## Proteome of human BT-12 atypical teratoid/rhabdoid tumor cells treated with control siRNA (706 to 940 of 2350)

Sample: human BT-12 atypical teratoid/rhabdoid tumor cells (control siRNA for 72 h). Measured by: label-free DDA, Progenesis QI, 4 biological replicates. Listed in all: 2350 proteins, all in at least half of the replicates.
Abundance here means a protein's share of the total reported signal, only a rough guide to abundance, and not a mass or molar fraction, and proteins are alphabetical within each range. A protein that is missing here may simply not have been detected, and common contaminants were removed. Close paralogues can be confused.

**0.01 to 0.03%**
  ABCE1 ATP-binding cassette sub-family E member 1 [P61221]
  ACAD9 Complex I assembly factor ACAD9, mitochondrial [Q9H845]
  ACOX1 Peroxisomal acyl-coenzyme A oxidase 1 [Q15067]
  ACP1 Low molecular weight phosphotyrosine protein phosphatase [P24666]
  ACTBL2 Beta-actin-like protein 2 [Q562R1]
  ACTR2 Actin-related protein 2 [P61160]
  ADA Adenosine deaminase [P00813]
  ADH5 Alcohol dehydrogenase class-3 [P11766]
  AGPS Alkyldihydroxyacetonephosphate synthase, peroxisomal [O00116]
  AHCYL1 S-adenosylhomocysteine hydrolase-like protein 1 [O43865]
  ALDH3A2 Aldehyde dehydrogenase family 3 member A2 [P51648]
  ALDH9A1 4-trimethylaminobutyraldehyde dehydrogenase [P49189]
  ANXA7 Annexin A7 [P20073]
  AP1M1 AP-1 complex subunit mu-1 [Q9BXS5]
  API5 Apoptosis inhibitor 5 [Q9BZZ5]
  APOO MICOS complex subunit MIC26 [Q9BUR5]
  ARCN1 Coatomer subunit delta [P48444]
  ARF1 ADP-ribosylation factor 1 [P84077]
  ARL6IP5 PRA1 family protein 3 [O75915]
  ARSB Arylsulfatase B [P15848]
  ATP1B3 Sodium/potassium-transporting ATPase subunit beta-3 [P54709]
  ATP6V0A1 V-type proton ATPase 116 kDa subunit a 1 [Q93050]
  ATP6V0D1 V-type proton ATPase subunit d 1 [P61421]
  BOP1 Ribosome biogenesis protein BOP1 [Q14137]
  BSG Basigin [P35613]
  BST2 Bone marrow stromal antigen 2 [Q10589]
  BTF3 Transcription factor BTF3 [P20290]
  CACYBP Calcyclin-binding protein [Q9HB71]
  CALM3 Calmodulin-3 [P0DP25]
  CALU Calumenin [O43852]
  CAPRIN1 Caprin-1 [Q14444]
  CBX3 Chromobox protein homolog 3 [Q13185]
  CLPP ATP-dependent Clp protease proteolytic subunit, mitochondrial [Q16740]
  CLPX ATP-dependent clpX-like chaperone, mitochondrial [O76031]
  COMT Catechol O-methyltransferase [P21964]
  COPE Coatomer subunit epsilon [O14579]
  CRIP2 Cysteine-rich protein 2 [P52943]
  CSDE1 Cold shock domain-containing protein E1 [O75534]
  CTNNA1 Catenin alpha-1 [P35221]
  CTSA Lysosomal protective protein [P10619]
  CTSB Cathepsin B [P07858]
  CUTA Protein CutA [O60888]
  DARS2 Aspartate--tRNA ligase, mitochondrial [Q6PI48]
  DDT D-dopachrome decarboxylase [P30046]
  DIABLO Diablo IAP-binding mitochondrial protein [Q9NR28]
  DNAJA1 DnaJ homolog subfamily A member 1 [P31689]
  DNAJA2 DnaJ homolog subfamily A member 2 [O60884]
  DNAJB11 DnaJ homolog subfamily B member 11 [Q9UBS4]
  DNM1L Dynamin-1-like protein [O00429]
  DNPH1 5-hydroxymethyl-dUMP N-hydrolase [O43598]
  DYNLL1 Dynein light chain 1, cytoplasmic [P63167]
  EEF1E1 Eukaryotic translation elongation factor 1 epsilon-1 [O43324]
  EIF3F Eukaryotic translation initiation factor 3 subunit F [O00303]
  EIF3M Eukaryotic translation initiation factor 3 subunit M [Q7L2H7]
  EIF4G2 Eukaryotic translation initiation factor 4 gamma 2 [P78344]
  EIF5B Eukaryotic translation initiation factor 5B [O60841]
  ERLIN2 Erlin-2 [O94905]
  ESYT1 Extended synaptotagmin-1 [Q9BSJ8]
  EWSR1 RNA-binding protein EWS [Q01844]
  EXOC2 Exocyst complex component 2 [Q96KP1]
  FADS2 Acyl-CoA 6-desaturase [O95864]
  FEN1 Flap endonuclease 1 [P39748]
  FXR1 RNA-binding protein FXR1 [P51114]
  GFM1 Elongation factor G, mitochondrial [Q96RP9]
  GLOD4 Glyoxalase domain-containing protein 4 [Q9HC38]
  GLRX3 Glutaredoxin-3 [O76003]
  GMPS GMP synthase [glutamine-hydrolyzing] [P49915]
  GNAI2 Guanine nucleotide-binding protein G(i) subunit alpha-2 [P04899]
  GNPDA1 Glucosamine-6-phosphate deaminase 1 [P46926]
  GNS N-acetylglucosamine-6-sulfatase [P15586]
  GRSF1 G-rich sequence factor 1 [Q12849]
  GSPT1 Eukaryotic peptide chain release factor GTP-binding subunit ERF3A [P15170]
  GSTO1 Glutathione S-transferase omega-1 [P78417]
  HACD3 Very-long-chain (3R)-3-hydroxyacyl-CoA dehydratase 3 [Q9P035]
  HDAC1 Histone deacetylase 1 [Q13547]
  HMGB1 High mobility group protein B1 [P09429]
  HPRT1 Hypoxanthine-guanine phosphoribosyltransferase [P00492]
  HSPB1 Heat shock protein beta-1 [P04792]
  IDH2 Isocitrate dehydrogenase [NADP], mitochondrial [P48735]
  IDH3G Isocitrate dehydrogenase [NAD] subunit gamma, mitochondrial [P51553]
  IKBIP Inhibitor of nuclear factor kappa-B kinase-interacting protein [Q70UQ0]
  ILVBL 2-hydroxyacyl-CoA lyase 2 [A1L0T0]
  ITM2B Integral membrane protein 2B [Q9Y287]
  IVD Isovaleryl-CoA dehydrogenase, mitochondrial [P26440]
  KPNA6 Importin subunit alpha-7 [O60684]
  LARP1 La-related protein 1 [Q6PKG0]
  LARS2 Leucine--tRNA ligase, mitochondrial [Q15031]
  LASP1 LIM and SH3 domain protein 1 [Q14847]
  LMNB2 Lamin-B2 [Q03252]
  LNPEP Leucyl-cystinyl aminopeptidase [Q9UIQ6]
  LTA4H Leukotriene A-4 hydrolase [P09960]
  M6PR Cation-dependent mannose-6-phosphate receptor [P20645]
  MACROH2A2 Core histone macro-H2A.2 [Q9P0M6]
  MANF Mesencephalic astrocyte-derived neurotrophic factor [P55145]
  MAP4 Microtubule-associated protein 4 [P27816]
  MAPRE1 Microtubule-associated protein RP/EB family member 1 [Q15691]
  MCAT Malonyl-CoA-acyl carrier protein transacylase, mitochondrial [Q8IVS2]
  METAP1 Methionine aminopeptidase 1 [P53582]
  MOGS Mannosyl-oligosaccharide glucosidase [Q13724]
  MOV10 Helicase MOV-10 [Q9HCE1]
  MPST 3-mercaptopyruvate sulfurtransferase [P25325]
  MRPL38 Large ribosomal subunit protein mL38 [Q96DV4]
  MRPL45 Large ribosomal subunit protein mL45 [Q9BRJ2]
  MRPS23 Small ribosomal subunit protein mS23 [Q9Y3D9]
  MRPS34 Small ribosomal subunit protein mS34 [P82930]
  MTCH2 Mitochondrial carrier homolog 2 [Q9Y6C9]
  MTREX Exosome RNA helicase MTR4 [P42285]
  MTX2 Metaxin-2 [O75431]
  MYBBP1A Myb-binding protein 1A [Q9BQG0]
  MYDGF Myeloid-derived growth factor [Q969H8]
  NASP Nuclear autoantigenic sperm protein [P49321]
  NDUFA13 NADH dehydrogenase [ubiquinone] 1 alpha subcomplex subunit 13 [Q9P0J0]
  NDUFB3 NADH dehydrogenase [ubiquinone] 1 beta subcomplex subunit 3 [O43676]
  NDUFS7 NADH dehydrogenase [ubiquinone] iron-sulfur protein 7, mitochondrial [O75251]
  NIBAN2 Protein Niban 2 [Q96TA1]
  NME1 Nucleoside diphosphate kinase A [P15531]
  NOP16 Nucleolar protein 16 [Q9Y3C1]
  NOP56 Nucleolar protein 56 [O00567]
  NPC2 NPC intracellular cholesterol transporter 2 [P61916]
  NQO2 Ribosyldihydronicotinamide dehydrogenase [quinone] [P16083]
  NSDHL Sterol-4-alpha-carboxylate 3-dehydrogenase, decarboxylating [Q15738]
  NSUN2 RNA cytosine C(5)-methyltransferase NSUN2 [Q08J23]
  NUDT5 ADP-sugar pyrophosphatase [Q9UKK9]
  NUP160 Nuclear pore complex protein Nup160 [Q12769]
  NUP93 Nuclear pore complex protein Nup93 [Q8N1F7]
  NUTF2 Nuclear transport factor 2 [P61970]
  PAIP1 Polyadenylate-binding protein-interacting protein 1 [Q9H074]
  PCCA Propionyl-CoA carboxylase alpha chain, mitochondrial [P05165]
  PCCB Propionyl-CoA carboxylase beta chain, mitochondrial [P05166]
  PCYOX1 Prenylcysteine oxidase 1 [Q9UHG3]
  PDE12 2',5'-phosphodiesterase 12 [Q6L8Q7]
  PDHX Pyruvate dehydrogenase protein X component, mitochondrial [O00330]
  PFAS Phosphoribosylformylglycinamidine synthase [O15067]
  PGRMC1 Membrane-associated progesterone receptor component 1 [O00264]
  PLD3 5'-3' exonuclease PLD3 [Q8IV08]
  PPA2 Inorganic pyrophosphatase 2, mitochondrial [Q9H2U2]
  PPP2R2A Serine/threonine-protein phosphatase 2A 55 kDa regulatory subunit B alpha isoform [P63151]
  PPP5C Serine/threonine-protein phosphatase 5 [P53041]
  PSAT1 Phosphoserine aminotransferase [Q9Y617]
  PSMA3 Proteasome subunit alpha type-3 [P25788]
  PSMB3 Proteasome subunit beta type-3 [P49720]
  PSMB6 Proteasome subunit beta type-6 [P28072]
  PSMD3 26S proteasome non-ATPase regulatory subunit 3 [O43242]
  PSMD6 26S proteasome non-ATPase regulatory subunit 6 [Q15008]
  PSMD7 26S proteasome non-ATPase regulatory subunit 7 [P51665]
  PSMD8 26S proteasome non-ATPase regulatory subunit 8 [P48556]
  PTBP2 Polypyrimidine tract-binding protein 2 [Q9UKA9]
  PTCD3 Small ribosomal subunit protein mS39 [Q96EY7]
  PTPN1 Tyrosine-protein phosphatase non-receptor type 1 [P18031]
  PYCR2 Pyrroline-5-carboxylate reductase 2 [Q96C36]
  RAB14 Ras-related protein Rab-14 [P61106]
  RAB1B Ras-related protein Rab-1B [Q9H0U4]
  RANBP1 Ran-specific GTPase-activating protein [P43487]
  RBM3 RNA-binding protein 3 [P98179]
  RBM4 RNA-binding protein 4 [Q9BWF3]
  RBM47 RNA-binding protein 47 [A0AV96]
  RDH11 Retinol dehydrogenase 11 [Q8TC12]
  REEP5 Receptor expression-enhancing protein 5 [Q00765]
  RHOA Transforming protein RhoA [P61586]
  RNF213 E3 ubiquitin-protein ligase RNF213 [Q63HN8]
  RPL19 Large ribosomal subunit protein eL19 [P84098]
  RPL26L1 Ribosomal protein uL24-like [Q9UNX3]
  RPL31 Large ribosomal subunit protein eL31 [P62899]
  RPL38 Large ribosomal subunit protein eL38 [P63173]
  RPLP2 Large ribosomal subunit protein P2 [P05387]
  RPS24 Small ribosomal subunit protein eS24 [P62847]
  RPS25 Small ribosomal subunit protein eS25 [P62851]
  RSL1D1 Ribosomal L1 domain-containing protein 1 [O76021]
  SARNP SAP domain-containing ribonucleoprotein [P82979]
  SARS1 Serine--tRNA ligase, cytoplasmic [P49591]
  SCD Stearoyl-CoA desaturase [O00767]
  SCFD1 Sec1 family domain-containing protein 1 [Q8WVM8]
  SEC13 Protein SEC13 homolog [P55735]
  SEC23A Protein transport protein Sec23A [Q15436]
  SEC23B Protein transport protein Sec23B [Q15437]
  SEC24C Protein transport protein Sec24C [P53992]
  SEPTIN7 Septin-7 [Q16181]
  SERBP1 SERPINE1 mRNA-binding protein 1 [Q8NC51]
  SF3B2 Splicing factor 3B subunit 2 [Q13435]
  SLC2A3 Solute carrier family 2, facilitated glucose transporter member 3 [P11169]
  SLC38A2 Sodium-coupled neutral amino acid symporter 2 [Q96QD8]
  SLK STE20-like serine/threonine-protein kinase [Q9H2G2]
  SNCA Alpha-synuclein [P37840]
  SNRNP40 U5 small nuclear ribonucleoprotein 40 kDa protein [Q96DI7]
  SNRNP70 U1 small nuclear ribonucleoprotein 70 kDa [P08621]
  SNRPA1 U2 small nuclear ribonucleoprotein A' [P09661]
  SNRPB Small nuclear ribonucleoprotein-associated proteins B and B' [P14678]
  SNRPD3 Small nuclear ribonucleoprotein Sm D3 [P62318]
  SNRPE Small nuclear ribonucleoprotein E [P62304]
  SOD1 Superoxide dismutase [Cu-Zn] [P00441]
  SPTLC1 Serine palmitoyltransferase 1 [O15269]
  SRP14 Signal recognition particle 14 kDa protein [P37108]
  SRP68 Signal recognition particle subunit SRP68 [Q9UHB9]
  SRP72 Signal recognition particle subunit SRP72 [O76094]
  SRP9 Signal recognition particle 9 kDa protein [P49458]
  SRRT Serrate RNA effector molecule homolog [Q9BXP5]
  SRSF2 Serine/arginine-rich splicing factor 2 [Q01130]
  SRSF5 Serine/arginine-rich splicing factor 5 [Q13243]
  SSR1 Translocon-associated protein subunit alpha [P43307]
  SSR4 Translocon-associated protein subunit delta [P51571]
  STAT1 Signal transducer and activator of transcription 1-alpha/beta [P42224]
  STAT3 Signal transducer and activator of transcription 3 [P40763]
  STMN1 Stathmin [P16949]
  STOM Stomatin [P27105]
  STRAP Serine-threonine kinase receptor-associated protein [Q9Y3F4]
  SUB1 Activated RNA polymerase II transcriptional coactivator p15 [P53999]
  SUCLG2 Succinate--CoA ligase [GDP-forming] subunit beta, mitochondrial [Q96I99]
  SUGT1 Protein SGT1 homolog [Q9Y2Z0]
  SURF4 Surfeit locus protein 4 [O15260]
  TACO1 Translational activator of cytochrome c oxidase 1 [Q9BSH4]
  TALDO1 Transaldolase [P37837]
  TFG Protein TFG [Q92734]
  TIMM44 Mitochondrial import inner membrane translocase subunit TIM44 [O43615]
  TMEM205 Transmembrane protein 205 [Q6UW68]
  TMOD3 Tropomodulin-3 [Q9NYL9]
  TP53BP1 TP53-binding protein 1 [Q12888]
  TPD52 Tumor protein D52 [P55327]
  TRIP13 Pachytene checkpoint protein 2 homolog [Q15645]
  TRMT10C tRNA methyltransferase 10 homolog C [Q7L0Y3]
  TWF2 Twinfilin-2 [Q6IBS0]
  TXN2 Thioredoxin, mitochondrial [Q99757]
  UBE2D3 Ubiquitin-conjugating enzyme E2 D3 [P61077]
  UBE2L3 Ubiquitin-conjugating enzyme E2 L3 [P68036]
  UBE2M NEDD8-conjugating enzyme Ubc12 [P61081]
  UBE2N Ubiquitin-conjugating enzyme E2 N [P61088]
  USO1 General vesicular transport factor p115 [O60763]
  USP5 Ubiquitin carboxyl-terminal hydrolase 5 [P45974]
  USP7 Ubiquitin carboxyl-terminal hydrolase 7 [Q93009]
  VAPA Vesicle-associated membrane protein-associated protein A [Q9P0L0]
  VARS1 Valine--tRNA ligase [P26640]
  VAT1 Synaptic vesicle membrane protein VAT-1 homolog [Q99536]
  VWA8 von Willebrand factor A domain-containing protein 8 [A3KMH1]
  WDR12 Ribosome biogenesis protein WDR12 [Q9GZL7]
  WDR77 Methylosome protein WDR77 [Q9BQA1]
  XRN2 5'-3' exoribonuclease 2 [Q9H0D6]